## wip-1 – Wiskott-Aldrich syndrome protein (WASP)-Interacting Protein and gene assignment in Caenorhabditis elegans

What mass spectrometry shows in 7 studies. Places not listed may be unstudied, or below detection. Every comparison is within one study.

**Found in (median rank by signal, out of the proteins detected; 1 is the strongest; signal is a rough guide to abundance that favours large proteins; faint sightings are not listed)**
whole body  no. 2200 of 4900 (2 studies, 1900 to 2500)
whole organism  no. 2600 of 4800 (2 studies, 2500 to 2700)
young adult  no. 3100 of 5400 (1 study)
whole animal  no. 3900 of 6000 (1 study)

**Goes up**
day 5 vs day 1 of adulthood, wild type [whole adult C. elegans worms]: 1.8x (n=4)
day 15 vs day 1 of adulthood, wild type [whole adult C. elegans worms]: 1.7x (n=4)

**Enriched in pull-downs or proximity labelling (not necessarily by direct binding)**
DAF-16::TurboID pull-down vs control line pull-down, wild-type background [streptavidin pull-downs of biotinylated proteins from whole Caenorhabditis elegans animals]: quantified only in DAF-16 wild type (n=3)